# Homo sapiens ZCCHC8 Zinc finger CCHC domain-containing protein 8 (entries 1 to 222 of 666)

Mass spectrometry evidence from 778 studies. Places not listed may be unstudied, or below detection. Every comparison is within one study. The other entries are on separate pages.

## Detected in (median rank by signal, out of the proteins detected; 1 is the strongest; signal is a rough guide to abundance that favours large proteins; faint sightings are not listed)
  cultured breast cell line	#480 of 6900 (1 study)
  NCI-H929 cells	#720 of 8500 (1 study)
  soleus muscle	#600 of 5800 (1 study)
  mammary xenograft tumor (Homo sapiens with Mus musculus)	#960 of 8100 (1 study)
  RC-K8 cells	#1000 of 7800 (1 study)
  KYSE-270 cells	#1100 of 8300 (1 study)
  BeWo b30 cells	#760 of 4000 (1 study)
  naive pluripotent stem cells	#800 of 4300 (1 study)
  NCI-H1568 cells	#1100 of 7200 (1 study)
  COR-L24 cells	#1200 of 8500 (1 study)
  TIG-3 cells	#1100 of 6700 (1 study)
  HCT-15 cells	#1000 of 5900 (2 studies, 870 to 1200)
  GP2d cells	#1200 of 6200 (1 study)
  Flp-In T-REx 293 cells	#1400 of 8300 (1 study)
  NALM-6 cells	#1400 of 8100 (1 study)
  JJN-3 cells	#1400 of 8400 (1 study)
  MEL202 R625G-DEG cells	#1400 of 7900 (1 study)
  SNU-C5 cells (Homo sapiens with Escherichia coli)	#1500 of 9100 (1 study)
  colon cancer cells	#1200 of 6100 (1 study)
  HCCLM3 cells	#1200 of 5800 (1 study)
  VL-17A cells	#1300 of 6100 (1 study)
  HSC-6 cells	#920 of 3200 (1 study)
  SNU-C5 cells	#1500 of 8000 (1 study)
  HK-2 cells	#1100 of 4600 (2 studies, 680 to 1600)
  143B cells	#1100 of 4500 (1 study)
  A2780 cells	#1300 of 6100 (4 studies, 850 to 1800)
  TEX cells	#1400 of 6800 (1 study)
  KM12 cells	#1300 of 5500 (2 studies, 960 to 1600)
  OVCAR-8 cells	#1400 of 6300 (2 studies, 840 to 1900)
  VM-Cub-1 cells	#870 of 2400 (1 study)
  SEM cells	#1600 of 8100 (1 study)
  1321N1 cells	#1900 of 11000 (1 study)
  KBM-7 cells	#1600 of 7500 (1 study)
  KMS-34 cells	#1200 of 4700 (1 study)
  SCaBER cells	#1300 of 5400 (1 study)
  SU.86.86 cells	#1600 of 7900 (1 study)
  CD4+ T cells	#1600 of 7700 (2 studies, 1500 to 1700)
  HMC3 cells	#1700 of 8100 (2 studies, 1400 to 2000)
  Panc 10.05 cells	#1400 of 5500 (1 study)
  D283 Med cells	#1800 of 9600 (1 study)
  OPM-2 cells	#1700 of 8100 (1 study)
  medulloblastoma tumor	#1800 of 8300 (1 study)
  RMG-1 cells	#990 of 2500 (1 study)
  MD55A3 cells	#1700 of 7700 (1 study)
  cancer cell lines	#1700 of 6900 (2 studies, 1400 to 1900)
  LM2 cells	#1700 of 7400 (1 study)
  HFFF-TERT fibroblasts (Homo sapiens with Human betaherpesvirus 5)	#1700 of 7000 (2 studies, 1400 to 1900)
  medulloblastoma	#1800 of 7700 (2 studies, 1700 to 1800)
  OCI-Ly1 cells	#1800 of 7900 (1 study)
  KM12L4a cells	#1500 of 5600 (1 study)
  HT-1080 cells	#1900 of 8200 (3 studies, 1800 to 2300)
  mature monocyte-derived dendritic cells (Homo sapiens with human herpesvirus 1)	#1300 of 3800 (1 study)
  Hep3B2.1-7 cells	#1700 of 6600 (1 study)
  SNU-423 cells	#1700 of 6600 (1 study)
  EBC-1 cells	#1500 of 5000 (2 studies, 1100 to 1800)
  SK-MEL-2 cells	#1700 of 6600 (1 study)
  HaCaT cells (Homo sapiens with Human alphaherpesvirus 1)	#1600 of 5800 (1 study)
  QBI-293 cells	#1800 of 7000 (1 study)
  B cells	#1400 of 4400 (2 studies, 1200 to 1600)
  H1299 cells	#1800 of 7300 (3 studies, 1500 to 3900)
  MOLT-4 cells	#1600 of 5600 (2 studies, 1200 to 2000)
  Hs 578T cells	#1600 of 5500 (1 study)
  TT cells	#2000 of 8100 (1 study)
  lymphoma cell lines	#2100 of 9100 (1 study)
  iPSC-derived neural cells	#2000 of 8300 (1 study)
  SaOS-2 cells	#1600 of 5400 (2 studies, 1100 to 2200)
  A-498 cells	#1900 of 7400 (1 study)
  gastric cancer cell lines	#1900 of 7500 (1 study)
  SKOV3-IP1 cells	#1800 of 6300 (1 study)
  skin fibroblasts	#1800 of 6400 (2 studies, 1200 to 2400)
  fibroblasts (Homo sapiens with human cytomegalovirus)	#1800 of 6600 (1 study)
  peripheral blood AML blasts	#1700 of 5500 (1 study)
  SCC-25 cells	#1300 of 3300 (1 study)
  CD8+ T cells	#1200 of 2900 (1 study)
  T-ALL cells	#2000 of 7500 (1 study)
  BT-20 cells	#2100 of 8100 (1 study)
  CD34+ hematopoietic stem/progenitor cells	#1900 of 7000 (1 study)
  spleen	#1300 of 3200 (1 study)
  embryoid bodies	#2000 of 7200 (1 study)
  ARPE-19 cells	#2100 of 8300 (1 study)
  H460 cells	#1600 of 4800 (2 studies, 1400 to 1900)
  K562 cells	#1900 of 6200 (19 studies, middle half 1400 to 2200)
  ovarian clear cell carcinoma cells	#1900 of 6100 (1 study)
  A549 cells (Homo sapiens with Human adenovirus C serotype 5)	#1800 of 5600 (1 study)
  LP-1 cells	#2200 of 8100 (1 study)
  Ishikawa cells	#2000 of 6800 (1 study)
  chronic lymphocytic leukemia cells	#1400 of 3600 (2 studies, 1300 to 1500)
  luminal progenitor cells	#1800 of 5800 (1 study)
  HEL cells	#1800 of 5500 (1 study)
  MCF7 and T47D cells	#2100 of 7400 (1 study)
  osteosarcoma cells	#2000 of 7100 (1 study)
  induced pluripotent stem cells	#2100 of 7500 (16 studies, middle half 1600 to 2400)
  MO3.13 cells	#1100 of 2000 (1 study)
  embryonic stem cells	#2000 of 7100 (6 studies, 1400 to 2800)
  HAP1 cells	#2100 of 7000 (12 studies, middle half 1700 to 2500)
  AC16 cells (Homo sapiens with Severe acute respiratory syndrome coronavirus 2)	#1600 of 4400 (1 study)
  THP-1 macrophages (Homo sapiens with Vaccinia virus)	#2100 of 7200 (1 study)
  monocytes	#1400 of 3100 (2 studies, 1300 to 1500)
  LS180 cells	#2600 of 11000 (1 study)
  AsPC-1 cells	#1800 of 5300 (2 studies, 1500 to 2200)
  EGI-1 cells	#1900 of 5800 (1 study)
  trophectoderm-like cells	#2300 of 8600 (1 study)
  A1847 cells	#1700 of 4400 (1 study)
  monocyte-derived mature dendritic cells (Homo sapiens with Human alphaherpesvirus 1)	#1600 of 3900 (1 study)
  1BR3-hTERT cells	#2200 of 7400 (1 study)
  iPSC-derived cardiomyocytes	#2000 of 6200 (5 studies, 1200 to 3700)
  choroid plexus organoids	#2000 of 6300 (1 study)
  JHOC-5 cells	#2100 of 6900 (2 studies, 1600 to 2600)
  HFFF-TERT fibroblasts (Homo sapiens with human cytomegalovirus)	#1900 of 5800 (1 study)
  SK-N-BE(2) cells (Homo sapiens with Human alphaherpesvirus 3)	#1900 of 5600 (1 study)
  GSC456 glioblastoma stem cells	#2200 of 7000 (1 study)
  N/TERT-1 keratinocytes	#2200 of 6900 (1 study)
  iPSC-derived neuronal cells	#2300 of 7600 (1 study)
  Jurkat cells	#2100 of 6500 (14 studies, middle half 1700 to 2800)
  NB1 cells	#2400 of 8300 (2 studies, 1800 to 3000)
  AML blasts	#2000 of 5800 (2 studies, 1800 to 2200)
  HFFF-TERT fibroblasts (Homo sapiens with Vaccinia virus)	#2200 of 6900 (2 studies, 1600 to 2800)
  hTERT RPE-1 cells	#2300 of 7800 (2 studies, 1600 to 3000)
  MKL-1 cells (Homo sapiens with Merkel cell polyomavirus)	#1600 of 3900 (1 study)
  A375R cells	#2000 of 5600 (1 study)
  A431 cells	#2400 of 8000 (2 studies, 1300 to 3400)
  SW1710 cells	#1300 of 2500 (1 study)
  HFFF-TERT fibroblasts	#2200 of 6900 (2 studies, 1600 to 2800)
  OV231 cells	#2300 of 7200 (1 study)
  HEK293T cells	#2000 of 5700 (34 studies, middle half 1500 to 2600)
  Calu-3 cells (Homo sapiens with Severe acute respiratory syndrome coronavirus 2)	#2300 of 7400 (3 studies, 2000 to 2800)
  PSN1 cells	#2500 of 8900 (1 study)
  22Rv1 cells	#1900 of 5200 (7 studies, 1100 to 3000)
  pancreatic cancer cells	#2100 of 6300 (3 studies, 1300 to 3800)
  ML-2 cells	#2000 of 5800 (1 study)
  MDA-MB-468 cells	#2100 of 6200 (4 studies, 1600 to 2200)
  HMy2.C1R cells	#2400 of 7700 (1 study)
  NCI-H660 cells	#2600 of 9500 (1 study)
  HUVEC-CS cells	#2100 of 5900 (1 study)
  NT2-D1 cells	#1900 of 4800 (1 study)
  HEK293 cells	#2300 of 6900 (35 studies, middle half 2000 to 2600)
  RPMI-8226 cells	#2100 of 6200 (2 studies, 2000 to 2200)
  Patu-T cells	#1400 of 2800 (1 study)
  pancreas	#2200 of 6200 (1 study)
  memory T cells	#2000 of 5500 (1 study)
  stem cell-derived cerebral organoids	#2100 of 5600 (1 study)
  Huh7 cells (Homo sapiens with SARS coronavirus)	#2200 of 6500 (1 study)
  NB4 cells	#1900 of 4900 (2 studies, 1900 to 2000)
  HaCaT cells	#2500 of 8400 (3 studies, 1700 to 2700)
  RS4;11 cells	#2100 of 5800 (1 study)
  MM.1S cells	#2300 of 6800 (5 studies, 2000 to 3400)
  EA.hy926 cells	#2500 of 7900 (2 studies, 2100 to 2900)
  A549-ACE2 cells (Homo sapiens with Severe acute respiratory syndrome coronavirus 2)	#2100 of 5700 (3 studies, 1900 to 2900)
  low-grade serous ovarian carcinoma cell lines	#2100 of 5500 (1 study)
  Calu-3 cells	#2400 of 7400 (2 studies, 2300 to 2500)
  HCT116 cells	#2200 of 6000 (23 studies, middle half 2000 to 2500)
  pancreatic neuroendocrine neoplasm	#2300 of 7000 (1 study)
  neural stem cells	#2600 of 8400 (2 studies, 2300 to 2900)
  neural progenitor cells	#2400 of 7300 (3 studies, 1800 to 3300)
  mesenchymal stem cells	#2400 of 7200 (2 studies, 2000 to 2800)
  iPSC-derived retinal pigment epithelium	#2500 of 7600 (1 study)
  monocyte-derived mature dendritic cells	#1800 of 3900 (1 study)
  EOL-1 cells	#2200 of 5900 (1 study)
  umbilical vein endothelial cells	#2200 of 5900 (3 studies, 1900 to 3500)
  neuroblastoma cells	#1500 of 2700 (2 studies, 320 to 2600)
  MIA PaCa-2 cells	#2200 of 6100 (7 studies, 1900 to 3400)
  peripheral blood mononuclear cells	#2200 of 6100 (4 studies, 250 to 2900)
  AC16 cells	#2300 of 6500 (2 studies, 2200 to 2400)
  JeKo-1 cells	#2100 of 5500 (1 study)
  OE33 cells	#2100 of 5500 (1 study)
  MDA-MB-231-LM2 cells	#2100 of 5600 (1 study)
  SQ20B cells	#1600 of 3200 (1 study)
  mature monocyte-derived dendritic cells (Homo sapiens with human herpesvirus 2)	#1800 of 3800 (1 study)
  U2OS cells	#2300 of 6400 (15 studies, middle half 1700 to 2800)
  A549-ACE2 cells	#2200 of 5700 (3 studies, 2100 to 3000)
  fibroblasts (Homo sapiens with Murine respirovirus)	#2500 of 7300 (1 study)
  NCI-H23 cells	#2300 of 6100 (2 studies, 2200 to 2300)
  KARPAS-45 cells	#1700 of 3400 (1 study)
  NT2 cells	#2300 of 6100 (2 studies, 880 to 3700)
  SW1463 cells	#2700 of 8600 (1 study)
  PLB-985 cells	#2200 of 5900 (1 study)
  BJ-5ta cells	#2300 of 6400 (1 study)
  colon organoids	#2500 of 7500 (1 study)
  DKFZ-BT40 cells	#2200 of 5600 (1 study)
  OCI-AML5 cells	#2300 of 5900 (1 study)
  OVCAR-3 cells	#2700 of 8700 (2 studies, 2300 to 3200)
  mammary epithelial and breast cancer cell lines	#1900 of 4300 (1 study)
  WaGa cells (Homo sapiens with Merkel cell polyomavirus)	#1900 of 4200 (1 study)
  A549 cells (Homo sapiens with Influenza A virus)	#2500 of 7100 (4 studies, 2200 to 3600)
  pluripotent stem cells	#2200 of 5600 (1 study)
  HEL92.1.7 cells	#2300 of 5800 (1 study)
  mobilized peripheral blood CD34+ cells	#2700 of 8300 (1 study)
  Kasumi-1 cells	#2000 of 4500 (3 studies, 1400 to 2200)
  Mono-Mac-6 cells	#2300 of 6000 (1 study)
  THP-1 cells	#2300 of 6100 (10 studies, middle half 2000 to 2900)
  naive T cells	#2200 of 5400 (1 study)
  MDA-MB-231 cells	#2200 of 5300 (26 studies, middle half 1700 to 2700)
  induced regulatory T cells	#1800 of 3500 (1 study)
  A375 cells	#2300 of 6000 (13 studies, middle half 1900 to 3000)
  H441 cells	#2700 of 7600 (3 studies, 1800 to 2900)
  SK-N-BE(2) cells	#2500 of 6600 (2 studies, 2100 to 2900)
  SD-1 cells	#2300 of 5700 (1 study)
  MM6 cells	#2400 of 5900 (1 study)
  breast cell lines	#1500 of 2300 (1 study)
  urothelial cells (Homo sapiens with BK polyomavirus)	#2700 of 7500 (1 study)
  mature monocyte-derived dendritic cells	#1900 of 3800 (1 study)
  HD-MB03 cells	#2000 of 4300 (2 studies, 1400 to 2600)
  LM3 cells	#2200 of 5300 (1 study)
  fibroblasts (Homo sapiens with Human betaherpesvirus 5)	#2600 of 6900 (1 study)
  SW480 and SW620 cells	#1900 of 3700 (1 study)
  activated CD4+ T cells	#1800 of 3400 (1 study)
  SK-OV-3 cells	#1900 of 3900 (3 studies, 1800 to 3000)
  ileum	#1900 of 3500 (1 study)
  giant cell tumor of bone cells	#2600 of 7000 (1 study)
  ovarian tumor	#2800 of 8100 (2 studies, 2800 to 2900)
  A549 cells	#2500 of 6400 (22 studies, middle half 2300 to 2900)
  HepG2 cells	#2600 of 6700 (17 studies, middle half 2300 to 3100)
  LS1034 cells	#2800 of 7900 (1 study)
  Huh7 cells	#2700 of 7400 (9 studies, middle half 2100 to 2900)
  SK-MEL-28 cells	#3300 of 11000 (1 study)
  pleura	#2300 of 5500 (1 study)
  MelJuSo cells	#2600 of 6700 (1 study)
  cultured cancer cells	#2900 of 8300 (1 study)
  Ramos cells	#2300 of 5500 (4 studies, 1600 to 3800)
  iPS cells	#2100 of 4300 (3 studies, 2000 to 2400)
  testis	#2400 of 5700 (1 study)
  HFFF2 cells (Homo sapiens with Human betaherpesvirus 5)	#2600 of 6800 (1 study)